Apobec3 – DNA dC->dU-editing enzyme APOBEC-3 in Mus musculus [Q99J72]

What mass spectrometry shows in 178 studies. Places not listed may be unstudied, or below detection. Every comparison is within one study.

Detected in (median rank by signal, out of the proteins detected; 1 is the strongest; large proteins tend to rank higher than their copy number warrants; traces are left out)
calvarial osteoblasts  #150 of 4800 (1 study)
activated B cells  #970 of 7800 (2 studies, 700 to 1200)
cytotoxic T cells  #920 of 6600 (5 studies, 760 to 980)
marginal zone B cells  #800 of 4900 (1 study)
splenic marginal zone B cells  #800 of 4900 (1 study)
small cell lung cancer cells  #890 of 5700 (1 study)
bone marrow pro/pre-B cells  #770 of 4200 (1 study)
Th2 cells  #1100 of 7200 (2 studies, 900 to 1300)
CD8+ T cells  #1100 of 6600 (13 studies, middle half 800 to 1400)
lymph node T cells  #1100 of 7000 (1 study)
pre-B cells  #790 of 3100 (1 study)
MutuDC cells  #1200 of 6400 (1 study)
γδT17 cells  #1200 of 6100 (1 study)
T-cell blasts  #970 of 4100 (1 study)
activated splenocytes  #1100 of 5000 (1 study)
spleen B cells  #1200 of 5900 (2 studies, 1200 to 1300)
blood progenitor cells  #1500 of 8300 (1 study)
Th17 cells  #1200 of 4600 (2 studies, 860 to 1400)
T cells  #1300 of 6100 (3 studies, 680 to 2200)
hematopoietic progenitor cells  #1400 of 6600 (1 study)
fetal liver HSPCs  #1100 of 3800 (1 study)
B cells  #1500 of 6000 (3 studies, 1000 to 1600)
colon epithelium (Mus musculus with Citrobacter rodentium)  #1500 of 6300 (1 study)
CD4+ T cells  #1600 of 7100 (7 studies, 920 to 3200)
pluripotent stem cells  #1700 of 7000 (1 study)
AML cells  #1600 of 5600 (1 study)
spinal cord macrophages  #2000 of 8400 (1 study)
cortical thymic epithelial cells  #1200 of 2900 (1 study)
natural killer cells  #1500 of 4600 (2 studies, 840 to 2200)
spleen  #2000 of 7500 (9 studies, middle half 1800 to 2400)
N9 microglia  #1900 of 6300 (1 study)
activated CD4+ T cells  #1700 of 4800 (1 study)
naive CD8+ T cells  #1700 of 4700 (2 studies, 1400 to 2000)
bone marrow  #2000 of 6200 (3 studies, 1200 to 2700)
immortalized bone marrow-derived macrophages  #1800 of 5100 (3 studies, 1000 to 4300)
thymus  #2200 of 7800 (3 studies, 1700 to 4700)
Hoxb8 progenitor cells  #1700 of 4800 (1 study)
bone marrow monocytes  #1700 of 4100 (1 study)
naive CD4+ T cells  #1700 of 4200 (2 studies, 1400 to 2100)
muscle satellite cells  #1400 of 2700 (1 study)
splenic CD4+ T cells  #1100 of 1700 (1 study)
preCFU-E bone marrow progenitors  #1900 of 4400 (1 study)
preosteoclasts  #2200 of 5600 (1 study)
intestinal epithelial cells  #2500 of 7300 (1 study)
spleen T cells  #1700 of 3300 (1 study)
induced regulatory T cells  #1800 of 3800 (1 study)
gastruloids  #2100 of 5000 (1 study)
embryonic stem cells  #2100 of 5000 (22 studies, middle half 1800 to 2200)
preMegE bone marrow progenitors  #1900 of 4200 (1 study)
pancreatic cancer organoids  #2200 of 5100 (1 study)
bone marrow inflammatory monocytes  #2500 of 6700 (1 study)
lineage-negative bone marrow cells  #1900 of 4000 (1 study)
Hepa 1-6 cells  #2800 of 7800 (1 study)
bone marrow-derived dendritic cells  #1800 of 3200 (1 study)
NIH-3T3 cells  #2700 of 6800 (3 studies, 2600 to 4300)
colon epithelial cells  #2700 of 6800 (3 studies, 2400 to 3900)
peritoneal exudate cells  #2300 of 4700 (1 study)
iKras PDAC cells  #2600 of 5100 (1 study)
bone marrow-derived macrophages  #3000 of 6300 (5 studies, 2000 to 3700)
pancreatic cancer cells  #3200 of 7100 (1 study)
small intestine  #3200 of 6900 (1 study)
peritoneal mast cells  #2700 of 4700 (1 study)
Ba/F3 cells  #3000 of 5700 (1 study)
microglia  #3400 of 7400 (1 study)
NSC-34 cells  #3200 of 6300 (1 study)
cultured microglia  #3400 of 7000 (1 study)
mIMCD3 cells  #3100 of 5400 (1 study)
jejunum  #3600 of 7600 (2 studies, 2900 to 4300)
BV-2 cells  #3500 of 7100 (2 studies, 3400 to 3700)
CGR8 cells  #3300 of 6000 (1 study)
intestinal organoids  #3200 of 5300 (2 studies, 2300 to 4000)
splenic red pulp macrophages  #3600 of 6400 (1 study)
BMA3.1A7 cells  #3300 of 5500 (1 study)
LLC cells  #3400 of 5500 (1 study)
IMG microglial cells  #4000 of 7700 (2 studies, 3800 to 4200)
colon  #4100 of 8200 (4 studies, 3200 to 4700)
ML-1 cells  #3900 of 7000 (1 study)
Paneth cells (Mus musculus with Salmonella enterica)  #3200 of 4600 (1 study)
embryonic fibroblasts  #4100 of 6900 (5 studies, 2300 to 5600)
testis  #4900 of 9600 (2 studies, 3700 to 6000)
lung adenocarcinoma cells  #3700 of 5500 (1 study)
forearm bone  #4100 of 6400 (1 study)
C2C12 cells  #4400 of 7200 (1 study)
lung fibroblasts  #4400 of 7100 (1 study)
MH22a cells  #4200 of 6300 (1 study)
femur  #4300 of 6200 (1 study)
fibroblasts  #5200 of 7900 (1 study)
ovary  #5400 of 7900 (1 study)
hepatoma cells  #5800 of 8600 (1 study)

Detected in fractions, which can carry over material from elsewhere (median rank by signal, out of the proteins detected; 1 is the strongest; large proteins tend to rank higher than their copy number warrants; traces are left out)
induced regulatory T cells, cell surface  #520 of 2400 (1 study)
T-cell blasts, T-cell immunological synaptosomes  #640 of 3300 (1 study)
pluripotent stem cells, chromatin  #840 of 5600 (1 study)
embryonic stem cells, chromatin  #1200 of 6100 (2 studies, 980 to 1400)
T-cell blasts, exosomes  #890 of 3100 (1 study)
bone marrow, cytoplasm  #1600 of 7300 (1 study)

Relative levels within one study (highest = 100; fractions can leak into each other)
spleen 100, thymus 65
BV-2 cells 100, cultured microglia 80, microglia 13

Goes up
LPS + IL-4 stimulation vs naive, in primary B cells from mouse lymph nodes, activated in culture: 1.7× (n=3)
LPS and IL-4 (24 h) vs naive, in CD19+ B cells sorted from lymph nodes of adult C57BL/6 mice: 1.9× (n=3)
TLR9 ligand added vs none, in Rock1 knockout B cells stimulated with anti-IgM and anti-CD40, in splenic CD23+ B cells from mice, purified and stimulated in vitro: 1.4× (n=4)
anti-CD40 (40 h) vs naive, in B cells purified from lymph nodes of adult C57BL/6 mice: 1.7× (n=3)
anti-CD40 + IL-4 (40 h) vs naive, in B cells purified from lymph nodes of adult C57BL/6 mice: 2.1× (n=3)
anti-IgM (40 h) vs naive, in B cells purified from lymph nodes of adult C57BL/6 mice: 2.1× (n=3)
anti-IgM + anti-CD40 (40 h) vs naive, in B cells purified from lymph nodes of adult C57BL/6 mice: 1.8× (n=3); this study has 2 more such comparisons
GATA-2 -77 enhancer mutant vs wild type, in FACS-sorted blood progenitor cells from mice: 2× (n=3)
LPS (10 ng/ml, 24 h) vs untreated, in bone marrow-derived macrophages differentiated in vitro with M-CSF from C57BL/6J mice: 1.9× (n=4)
CD3/CD28 stimulation for 48 h vs not stimulated, Foxk1 knockout, in CD8+ T cells from wild-type mice: 2.5× (n=4)
DSS colitis day 10 vs healthy, in decellularized extracellular matrix of colon from mice: 3× (n=5)
DSS colitis day 38 vs healthy, in decellularized extracellular matrix of colon from mice: 3× (n=5)
DSS colitis day 80 vs healthy, in decellularized extracellular matrix of colon from mice: 2.4× (n=5)
wild-type C. rodentium-attached cells (6 dpi) vs uninfected, in EpCAM+ colonic epithelial cells sorted from distal colon of C57BL/6 mice: 4.2× (n=3)
CRM12 C. rodentium-attached cells (6 dpi) vs uninfected, in EpCAM+ colonic epithelial cells sorted from distal colon of C57BL/6 mice: 3.6× (n=3)
24 h of epiblast-like cell induction vs untreated, in mouse embryonic stem cells (E14TG2a) differentiated towards epiblast-like cells: 1.5× (n=4)
LPS (24 h) vs untreated, in wild type cells, in immortalized adult-derived mouse microglial (IMG) cells: 2.2× (n=3)
LPS (24 h) vs untreated, in Kdm5b knockout cells, in immortalized adult-derived mouse microglial (IMG) cells: 1.7× (n=3)
LPS (6 h) vs untreated, in immortalized mouse macrophages (wild type): quantified only in WT LPS 6 h (n=3)
LPS (24 h) vs untreated, in immortalized mouse macrophages (wild type): quantified only in WT LPS 24 h (n=3)
wild-type Citrobacter rodentium infection vs uninfected, in intestinal epithelial cells isolated from the colon of mice: 4× (n=2)
infection with Citrobacter rodentium lacking Map and EspF vs uninfected, in intestinal epithelial cells isolated from the colon of mice: 2.5× (n=2)
Mycobacterium tuberculosis infection (MOI 5, 24 h) vs uninfected, in J774.2 mouse macrophage cells: 1.5× (n=3)
4 weeks vs 1 week of age, in kidney of C57BL/6J mice: 16× (n=10)
liver-specific Uox knockout vs control, in kidney of mice with hepatocyte-specific Uox deletion and control mice: quantified only in Uox cko (n=6)
bleomycin (21 days) vs PBS, in wild type, in lung of adult C57BL/6J mice: 1.3× (n=3)
LPS (100 ng/ml, 24 h) vs untrained, in macrophages differentiated in culture from mouse Hoxb8 progenitors with M-CSF: 3.4× (n=4)
poly(I:C) (10 µg/ml, 24 h) vs untrained, in macrophages differentiated in culture from mouse Hoxb8 progenitors with M-CSF: 4.2× (n=4)
IgE and IL-4 vs untreated, in cultured primary mouse mast cells: 1.5× (n=4)
IgE and IL-33 vs untreated, in cultured primary mouse mast cells: 1.6× (n=4)
IL-4 and IL-33 vs untreated, in cultured primary mouse mast cells: 2.3× (n=4)
IgE, IL-4 and IL-33 vs untreated, in cultured primary mouse mast cells: 2.2× (n=4)
24 h activation with anti-CD3/CD28 vs resting, young mice, in naive CD4+ T cells purified from spleens of mice: 3.8× (n=3)
cerulein-induced acute pancreatitis vs sham, in pancreas of mice: 3.9× (n=6)
treated vs untreated, in proximal colon of mice: 2.3× (n=8)
activated (CD11a-positive) vs control (CD11a-negative) CD4+ T cells, in wild-type mice, in flow-sorted splenic CD4+ T cells from Plasmodium chabaudi-infected mice at day 6 of infection: 1.8× (n=3)
activated (CD11a-positive) vs control (CD11a-negative) CD4+ T cells, in P2rx7 knockout mice, in flow-sorted splenic CD4+ T cells from Plasmodium chabaudi-infected mice at day 6 of infection: 3.4× (n=3)

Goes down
ZNG1 mutant vs wild type, both with Beng50, in cultured mouse cells with mutant ZNG1 vs cultured mouse cells with wild-type ZNG1: 2× (n=4)
Ctu1 knockout vs control, both with 50 nM rapamycin, in mouse EPP2 pancreatic cancer cells with doxycycline-induced Cas9: 1.7× (n=5)
Elp3 knockout vs control, both with 50 nM rapamycin, in mouse EPP2 pancreatic cancer cells with doxycycline-induced Cas9: 1.7× (n=5)
72 h vs 0 h, in mouse embryonic stem cell-derived gastruloids: 1.9× (n=3)
96 h vs 0 h, in mouse embryonic stem cell-derived gastruloids: 3.1× (n=3)
120 h vs 0 h, in mouse embryonic stem cell-derived gastruloids: 4.6× (n=3)
6-AN/Cys@ZIF-8 (24 h) vs untreated, in mouse Hepa1-6 hepatoma cells: 1.5× (n=4)
day 4 neutrophils vs day 0 progenitors, control cells, in neutrophils differentiated from mouse Hoxb8 cells for 4 days vs mouse Hoxb8 cell-derived progenitors, before differentiation: 5.1× (n=3)
differentiated enterocyte-like state (Wnt inhibition with IWP-2) vs crypt-like state (Wnt stimulation with CHIR99021), in mini-gut organoids grown from mouse Lgr5+ intestinal stem cells in Matrigel: 6.3× (n=3)
differentiated (Wnt inhibition, IWP-2) vs crypt-like (Wnt stimulation, CHIR99021), in mini-gut organoids grown in Matrigel from mouse Lgr5+ intestinal stem cells: 6.2× (n=3)
cold (5 °C) vs thermoneutral (30 °C), 3 weeks, in subcutaneous white adipose tissue of male C57BL/6J mice: 2.2× (n=5)

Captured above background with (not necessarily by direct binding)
FLAG-Eif4a2 isoform 1 pull-down vs empty FLAG vector, in anti-FLAG pull-downs from Eif4a2-knockout mouse embryonic stem cells: quantified only in Eif4a2 iso1 (n=3)
FLAG-Eif4a2 PTC pull-down vs empty FLAG vector, in anti-FLAG pull-downs from Eif4a2-knockout mouse embryonic stem cells: quantified only in Eif4a2 PTC (n=3)
KLF5 antibody pull-down vs IgG control, in anti-KLF5 and control IgG immunoprecipitations from mouse E14 embryonic stem cells: quantified only in ESC KLF5 (n=3)
UV-crosslinked vs non-crosslinked oligo-dT pull-down, hypoxia, in oligo-dT pull-downs of mRNA-bound proteins from mouse mIMCD-3 cells: quantified only in hypoxia crosslinked (n=3)
wild-type SFPQ pull-down vs empty vector, in co-immunoprecipitations from mouse N2A cells expressing HA-tagged human SFPQ variants or empty vector: 8.2× (n=4)
altSFPQ pull-down vs empty vector, in co-immunoprecipitations from mouse N2A cells expressing HA-tagged human SFPQ variants or empty vector: 8.7× (n=4)
NLS-truncated SFPQ pull-down vs empty vector, in co-immunoprecipitations from mouse N2A cells expressing HA-tagged human SFPQ variants or empty vector: 6.8× (n=4)
wild-type SFPQ pull-down vs empty vector, both under oxidative stress, in co-immunoprecipitations from mouse N2A cells expressing HA-tagged human SFPQ variants or empty vector: 3.6× (n=4); this study has 2 more such comparisons
p3xFlag-HMGB1 pull-down vs non-tagged HMGB1 control, both LPS-treated, in anti-FLAG pull-downs from culture supernatant of mouse SIM-A9 microglial cells with doxycycline-induced HMGB1 expression: 2.4× (n=3)

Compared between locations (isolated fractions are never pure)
BFP-positive vs reporter-negative cells, in FACS-sorted cells from mouse embryonic stem cell-derived gastruloids: 3.3× higher (n=3)
TIS vs parental cell lysate, in Mus musculus T-cell blasts: 2.1× lower (n=3)
exosomes vs parental cell lysate, in Mus musculus T-cell blasts: 1.8× higher (n=3)
TIS vs parental cell lysate, in Mus musculus T-cell blasts: 2× higher (n=3)
CD8+ vs CD4+ T-cell blast lysate, in Mus musculus T-cell blasts: 1.7× higher (n=3)
thymus vs spleen, in Mus musculus: 1.7× lower (n=3)

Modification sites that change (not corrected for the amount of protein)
S66 phosphorylation (Q99J72): HBSS starvation (1 h) vs fed DMEM, in ULK1-re-expressing cells, in ULK1/ULK2 double knockout mouse embryonic fibroblasts: 1.8× higher (n=5)